4-Methyleneglutamine

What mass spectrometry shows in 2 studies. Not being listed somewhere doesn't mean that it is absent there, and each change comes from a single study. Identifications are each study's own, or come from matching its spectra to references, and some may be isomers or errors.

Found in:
embryonic cerebrospinal fluid (Mus musculus): 1 study
blood serum (Mus musculus): 1 study
feces (Mus musculus): 1 study